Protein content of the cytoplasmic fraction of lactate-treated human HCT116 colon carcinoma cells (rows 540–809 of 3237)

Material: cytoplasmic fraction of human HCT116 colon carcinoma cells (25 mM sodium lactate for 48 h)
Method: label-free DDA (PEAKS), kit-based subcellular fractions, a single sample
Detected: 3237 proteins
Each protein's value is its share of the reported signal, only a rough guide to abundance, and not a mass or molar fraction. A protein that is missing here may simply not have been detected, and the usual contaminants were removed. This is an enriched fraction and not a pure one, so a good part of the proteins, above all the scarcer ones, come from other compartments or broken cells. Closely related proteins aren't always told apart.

Rank,Gene,Name,Amount (%)
540,IGF2BP3,Insulin-like growth factor 2 mRNA-binding protein 3,0.031
541,ECHS1,"Enoyl-CoA hydratase, mitochondrial",0.031
542,AHSA1,Activator of 90 kDa heat shock protein ATPase homolog 1,0.031
543,PFAS,Phosphoribosylformylglycinamidine synthase,0.031
544,RPA1,Replication protein A 70 kDa DNA-binding subunit,0.031
545,RPS26,Small ribosomal subunit protein eS26,0.03
546,TBCA,Tubulin-specific chaperone A,0.03
547,WDR77,Methylosome protein WDR77,0.03
548,TPD52L2,Tumor protein D54,0.03
549,LYAR,Cell growth-regulating nucleolar protein,0.03
550,FUS,RNA-binding protein FUS,0.03
551,CLIC4,Chloride intracellular channel protein 4,0.03
552,SNRPA1,U2 small nuclear ribonucleoprotein A',0.03
553,COPG1,Coatomer subunit gamma-1,0.029
554,EIF5B,Eukaryotic translation initiation factor 5B,0.029
555,ABCE1,ATP-binding cassette sub-family E member 1,0.029
556,NAXE,NAD(P)H-hydrate epimerase,0.029
557,CRABP2,Cellular retinoic acid-binding protein 2,0.029
558,KPNA2,Importin subunit alpha-1,0.029
559,ETFB,Electron transfer flavoprotein subunit beta,0.029
560,RPL35,Large ribosomal subunit protein uL29,0.029
561,PGM2,Phosphopentomutase,0.029
562,CACYBP,Calcyclin-binding protein,0.029
563,TXNDC17,Thioredoxin domain-containing protein 17,0.029
564,HDLBP,Vigilin,0.029
565,CORO1C,Coronin-1C,0.029
566,METAP2,Methionine aminopeptidase 2,0.029
567,SAFB,Scaffold attachment factor B1,0.029
568,MYL12B,Myosin regulatory light chain 12B,0.029
569,TKFC,Triokinase/FMN cyclase,0.029
570,UGGT1,UDP-glucose:glycoprotein glucosyltransferase 1,0.028
571,EIF3H,Eukaryotic translation initiation factor 3 subunit H,0.028
572,RTCB,RNA-splicing ligase RtcB homolog,0.028
573,GCSH,"Glycine cleavage system H protein, mitochondrial",0.028
574,SF1,Splicing factor 1,0.028
575,DSTN,Destrin,0.028
576,PSME2,Proteasome activator complex subunit 2,0.028
577,SRRM1,Serine/arginine repetitive matrix protein 1,0.028
578,FDPS,Farnesyl pyrophosphate synthase,0.028
579,ACADM,"Medium-chain specific acyl-CoA dehydrogenase, mitochondrial",0.028
580,ADSL,Adenylosuccinate lyase,0.028
581,TUBB4B,Tubulin beta-4B chain,0.028
582,ANP32B,Acidic leucine-rich nuclear phosphoprotein 32 family member B,0.027
583,SOD1,Superoxide dismutase [Cu-Zn],0.027
584,SUB1,Activated RNA polymerase II transcriptional coactivator p15,0.027
585,GATD3,"Glutamine amidotransferase-like class 1 domain-containing protein 3, mitochondrial",0.027
586,RPL36AL,Ribosomal protein eL42-like,0.027
587,G3BP2,Ras GTPase-activating protein-binding protein 2,0.027
588,TAGLN2,Transgelin-2,0.027
589,ME2,"NAD-dependent malic enzyme, mitochondrial",0.027
590,TARDBP,TAR DNA-binding protein 43,0.026
591,SGTA,Small glutamine-rich tetratricopeptide repeat-containing protein alpha,0.026
592,GEMIN5,Gem-associated protein 5,0.026
593,NAA15,"N-alpha-acetyltransferase 15, NatA auxiliary subunit",0.026
594,GFPT1,Glutamine--fructose-6-phosphate aminotransferase [isomerizing] 1,0.026
595,DCTPP1,dCTP pyrophosphatase 1,0.026
596,PSMD8,26S proteasome non-ATPase regulatory subunit 8,0.026
597,PDLIM5,PDZ and LIM domain protein 5,0.026
598,YWHAH,14-3-3 protein eta,0.026
599,DDX42,ATP-dependent RNA helicase DDX42,0.026
600,SUPT16H,FACT complex subunit SPT16,0.026
601,SMS,Spermine synthase,0.026
602,NSUN2,RNA cytosine C(5)-methyltransferase NSUN2,0.026
603,RPL22,Large ribosomal subunit protein eL22,0.026
604,HUWE1,E3 ubiquitin-protein ligase HUWE1,0.026
605,ITGB1,Integrin beta-1,0.026
606,FUBP1,Far upstream element-binding protein 1,0.026
607,SRP9,Signal recognition particle 9 kDa protein,0.026
608,DDX6,Probable ATP-dependent RNA helicase DDX6,0.025
609,CD9,CD9 antigen,0.025
610,SRP14,Signal recognition particle 14 kDa protein,0.025
611,PMPCA,Mitochondrial-processing peptidase subunit alpha,0.025
612,CUTA,Protein CutA,0.025
613,HNRNPA0,Heterogeneous nuclear ribonucleoprotein A0,0.025
614,PDHB,"Pyruvate dehydrogenase E1 component subunit beta, mitochondrial",0.025
615,TPD52,Tumor protein D52,0.025
616,PYGB,"Glycogen phosphorylase, brain form",0.025
617,PSAT1,Phosphoserine aminotransferase,0.025
618,BLMH,Bleomycin hydrolase,0.025
619,EIF3M,Eukaryotic translation initiation factor 3 subunit M,0.025
620,FKBP3,Peptidyl-prolyl cis-trans isomerase FKBP3,0.025
621,ACO2,"Aconitate hydratase, mitochondrial",0.025
622,MARCKSL1,MARCKS-related protein,0.025
623,JPT1,Jupiter microtubule associated homolog 1,0.025
624,TAF15,TATA-binding protein-associated factor 2N,0.025
625,WARS1,"Tryptophan--tRNA ligase, cytoplasmic",0.025
626,HMGCS1,"Hydroxymethylglutaryl-CoA synthase, cytoplasmic",0.025
627,GRPEL1,"GrpE protein homolog 1, mitochondrial",0.025
628,RBP1,Retinol-binding protein 1,0.025
629,ACOT7,Cytosolic acyl coenzyme A thioester hydrolase,0.024
630,FARSA,Phenylalanine--tRNA ligase alpha subunit,0.024
631,UBE2N,Ubiquitin-conjugating enzyme E2 N,0.024
632,IPO7,Importin-7,0.024
633,HDGFL2,Hepatoma-derived growth factor-related protein 2,0.024
634,CPNE3,Copine-3,0.024
635,GDI1,Rab GDP dissociation inhibitor alpha,0.024
636,ALDH9A1,4-trimethylaminobutyraldehyde dehydrogenase,0.024
637,PCMT1,Protein-L-isoaspartate(D-aspartate) O-methyltransferase,0.024
638,LAP3,Cytosol aminopeptidase,0.024
639,SARS1,"Serine--tRNA ligase, cytoplasmic",0.024
640,SSRP1,FACT complex subunit SSRP1,0.023
641,PSMD12,26S proteasome non-ATPase regulatory subunit 12,0.023
642,TPP1,Tripeptidyl-peptidase 1,0.023
643,EIF4H,Eukaryotic translation initiation factor 4H,0.023
644,PFKL,"ATP-dependent 6-phosphofructokinase, liver type",0.023
645,CRKL,Crk-like protein,0.023
646,TUBA1C,Tubulin alpha-1C chain,0.023
647,CTNNB1,Catenin beta-1,0.023
648,ARPC1B,Actin-related protein 2/3 complex subunit 1B,0.023
649,NSFL1C,NSFL1 cofactor p47,0.023
650,HEXIM1,Protein HEXIM1,0.023
651,FAU,Ubiquitin-like FUBI-ribosomal protein eS30 fusion protein,0.023
652,PSMA3,Proteasome subunit alpha type-3,0.023
653,CKMT1A,"Creatine kinase U-type, mitochondrial",0.023
654,GTF2F1,General transcription factor IIF subunit 1,0.023
655,RBM14,RNA-binding protein 14,0.023
656,EPCAM,Epithelial cell adhesion molecule,0.023
657,SLIRP,"SRA stem-loop-interacting RNA-binding protein, mitochondrial",0.023
658,MYBBP1A,Myb-binding protein 1A,0.023
659,CYB5B,Cytochrome b5 type B,0.023
660,PABPC4,Polyadenylate-binding protein 4,0.023
661,CAPNS1,Calpain small subunit 1,0.023
662,ELOC,Elongin-C,0.023
663,GALE,UDP-glucose 4-epimerase,0.023
664,AKR7A2,Aflatoxin B1 aldehyde reductase member 2,0.023
665,GSS,Glutathione synthetase,0.023
666,JUP,Junction plakoglobin,0.023
667,TUBB6,Tubulin beta-6 chain,0.023
668,LSM8,U6 snRNA-associated Sm-like protein LSm8,0.023
669,NUDT5,ADP-sugar pyrophosphatase,0.023
670,PREP,Prolyl endopeptidase,0.022
671,BUB3,Mitotic checkpoint protein BUB3,0.022
672,CYCS,Cytochrome c,0.022
673,USP14,Ubiquitin carboxyl-terminal hydrolase 14,0.022
674,RPL22L1,Ribosomal protein eL22-like,0.022
675,DPP3,Dipeptidyl peptidase 3,0.022
676,BZW1,eIF5-mimic protein 2,0.022
677,USP10,Ubiquitin carboxyl-terminal hydrolase 10,0.022
678,LRBA,Lipopolysaccharide-responsive and beige-like anchor protein,0.022
679,MAPRE1,Microtubule-associated protein RP/EB family member 1,0.022
680,EDC4,Enhancer of mRNA-decapping protein 4,0.022
681,CHCHD2,Coiled-coil-helix-coiled-coil-helix domain-containing protein 2,0.022
682,CHERP,Calcium homeostasis endoplasmic reticulum protein,0.022
683,PGLS,6-phosphogluconolactonase,0.022
684,ECI1,"Enoyl-CoA delta isomerase 1, mitochondrial",0.022
685,TXNRD1,"Thioredoxin reductase 1, cytoplasmic",0.022
686,DIS3,Exosome complex exonuclease RRP44,0.022
687,EIF4E,Eukaryotic translation initiation factor 4E,0.022
688,CANX,Calnexin,0.021
689,CMPK1,UMP-CMP kinase,0.021
690,HPRT1,Hypoxanthine-guanine phosphoribosyltransferase,0.021
691,VPS35,Vacuolar protein sorting-associated protein 35,0.021
692,AP2B1,AP-2 complex subunit beta,0.021
693,PSME3,Proteasome activator complex subunit 3,0.021
694,BOLA2,BolA-like protein 2,0.021
695,IDE,Insulin-degrading enzyme,0.021
696,GAA,Lysosomal alpha-glucosidase,0.021
697,RPA3,Replication protein A 14 kDa subunit,0.021
698,NHERF1,Na(+)/H(+) exchange regulatory cofactor NHE-RF1,0.021
699,DUT,"Deoxyuridine 5'-triphosphate nucleotidohydrolase, mitochondrial",0.021
700,NANS,N-acetylneuraminate-9-phosphate synthase,0.021
701,MARCKS,Myristoylated alanine-rich C-kinase substrate,0.021
702,RCC1,Regulator of chromosome condensation,0.021
703,GLO1,Lactoylglutathione lyase,0.021
704,PLS3,Plastin-3,0.021
705,PSPC1,Paraspeckle component 1,0.021
706,ATP1A1,Sodium/potassium-transporting ATPase subunit alpha-1,0.021
707,GRSF1,G-rich sequence factor 1,0.021
708,CDC42,Cell division control protein 42 homolog,0.021
709,CNBP,CCHC-type zinc finger nucleic acid binding protein,0.021
710,TXNDC12,Thioredoxin domain-containing protein 12,0.021
711,HCFC1,Host cell factor 1,0.021
712,IDH3A,"Isocitrate dehydrogenase [NAD] subunit alpha, mitochondrial",0.02
713,OTUB1,Ubiquitin thioesterase OTUB1,0.02
714,RPL39,Large ribosomal subunit protein eL39,0.02
715,P4HA1,Prolyl 4-hydroxylase subunit alpha-1,0.02
716,PYCR1,"Pyrroline-5-carboxylate reductase 1, mitochondrial",0.02
717,UBE2K,Ubiquitin-conjugating enzyme E2 K,0.02
718,ADIRF,Adipogenesis regulatory factor,0.02
719,PRKAR1A,cAMP-dependent protein kinase type I-alpha regulatory subunit,0.02
720,NOP56,Nucleolar protein 56,0.02
721,FXR1,RNA-binding protein FXR1,0.02
722,DSP,Desmoplakin,0.02
723,CTNNA1,Catenin alpha-1,0.02
724,SEC13,Protein SEC13 homolog,0.02
725,SRSF9,Serine/arginine-rich splicing factor 9,0.02
726,ECH1,"Delta(3,5)-Delta(2,4)-dienoyl-CoA isomerase, mitochondrial",0.02
727,SRP72,Signal recognition particle subunit SRP72,0.02
728,SAE1,SUMO-activating enzyme subunit 1,0.02
729,SUCLG2,"Succinate--CoA ligase [GDP-forming] subunit beta, mitochondrial",0.02
730,NOP58,Nucleolar protein 58,0.02
731,CRK,Adapter molecule crk,0.02
732,COPE,Coatomer subunit epsilon,0.02
733,PSMD5,26S proteasome non-ATPase regulatory subunit 5,0.02
734,DNPH1,5-hydroxymethyl-dUMP N-hydrolase,0.02
735,SRSF11,Serine/arginine-rich splicing factor 11,0.02
736,MTHFD2,"Bifunctional methylenetetrahydrofolate dehydrogenase/cyclohydrolase, mitochondrial",0.02
737,RPS29,Small ribosomal subunit protein uS14,0.019
738,PPID,Peptidyl-prolyl cis-trans isomerase D,0.019
739,SUGT1,Protein SGT1 homolog,0.019
740,ACO1,Cytoplasmic aconitate hydratase,0.019
741,UPF1,Regulator of nonsense transcripts 1,0.019
742,SEPTIN2,Septin-2,0.019
743,MPST,3-mercaptopyruvate sulfurtransferase,0.019
744,TCOF1,Treacle protein,0.019
745,PSMB4,Proteasome subunit beta type-4,0.019
746,BANF1,Barrier-to-autointegration factor,0.019
747,MYDGF,Myeloid-derived growth factor,0.019
748,CSNK2B,Casein kinase II subunit beta,0.019
749,THOP1,Thimet oligopeptidase,0.019
750,PMPCB,Mitochondrial-processing peptidase subunit beta,0.019
751,PDCD4,Programmed cell death protein 4,0.019
752,EPB41L2,Band 4.1-like protein 2,0.019
753,DKC1,H/ACA ribonucleoprotein complex subunit DKC1,0.019
754,DDAH2,Putative hydrolase DDAH2,0.019
755,AIMP2,Aminoacyl tRNA synthase complex-interacting multifunctional protein 2,0.019
756,DPP7,Dipeptidyl peptidase 2,0.019
757,PSMB3,Proteasome subunit beta type-3,0.019
758,NEDD8,Ubiquitin-like protein NEDD8,0.019
759,PAK2,Serine/threonine-protein kinase PAK 2,0.018
760,METAP1,Methionine aminopeptidase 1,0.018
761,SNRPA,U1 small nuclear ribonucleoprotein A,0.018
762,ELAC2,Zinc phosphodiesterase ELAC protein 2,0.018
763,GORASP2,Golgi reassembly-stacking protein 2,0.018
764,DCTN2,Dynactin subunit 2,0.018
765,SHTN1,Shootin-1,0.018
766,PHPT1,14 kDa phosphohistidine phosphatase,0.018
767,CNPY2,Protein canopy homolog 2,0.018
768,CAPZA2,F-actin-capping protein subunit alpha-2,0.018
769,PFKM,"ATP-dependent 6-phosphofructokinase, muscle type",0.018
770,ADK,Adenosine kinase,0.018
771,PTGES2,Prostaglandin E synthase 2,0.018
772,COMT,Catechol O-methyltransferase,0.018
773,IFI30,Gamma-interferon-inducible lysosomal thiol reductase,0.018
774,CPNE1,Copine-1,0.018
775,DNAJB1,DnaJ homolog subfamily B member 1,0.018
776,FDXR,"NADPH:adrenodoxin oxidoreductase, mitochondrial",0.017
777,GRB2,Growth factor receptor-bound protein 2,0.017
778,PFDN5,Prefoldin subunit 5,0.017
779,ACP1,Low molecular weight phosphotyrosine protein phosphatase,0.017
780,ADSS2,Adenylosuccinate synthetase isozyme 2,0.017
781,RBM3,RNA-binding protein 3,0.017
782,HMGB2,High mobility group protein B2,0.017
783,UBE2D3,Ubiquitin-conjugating enzyme E2 D3,0.017
784,RAB7A,Ras-related protein Rab-7a,0.017
785,RCN2,Reticulocalbin-2,0.017
786,UBR4,E3 ubiquitin-protein ligase UBR4,0.017
787,API5,Apoptosis inhibitor 5,0.017
788,CARS1,"Cysteine--tRNA ligase, cytoplasmic",0.017
789,BTF3L4,Transcription factor BTF3 homolog 4,0.017
790,SERPINB6,Serpin B6,0.017
791,UCHL5,Ubiquitin carboxyl-terminal hydrolase isozyme L5,0.017
792,SERPINB5,Serpin B5,0.017
793,ACTR2,Actin-related protein 2,0.017
794,GNPDA1,Glucosamine-6-phosphate deaminase 1,0.017
795,PRPF4,U4/U6 small nuclear ribonucleoprotein Prp4,0.017
796,RTN4,Reticulon-4,0.017
797,SUMO1,Small ubiquitin-related modifier 1,0.017
798,SH3BGRL3,SH3 domain-binding glutamic acid-rich-like protein 3,0.017
799,CDV3,Protein CDV3 homolog,0.017
800,UBAP2L,Ubiquitin-associated protein 2-like,0.017
801,NUP50,Nuclear pore complex protein Nup50,0.017
802,RPS27,Small ribosomal subunit protein eS27,0.017
803,UBA6,Ubiquitin-like modifier-activating enzyme 6,0.016
804,STK39,STE20/SPS1-related proline-alanine-rich protein kinase,0.016
805,CTBP2,C-terminal-binding protein 2,0.016
806,CORO1B,Coronin-1B,0.016
807,DECR1,"2,4-dienoyl-CoA reductase [(3E)-enoyl-CoA-producing], mitochondrial",0.016
808,CKM,Creatine kinase M-type,0.016
809,HARS1,"Histidine--tRNA ligase, cytoplasmic",0.016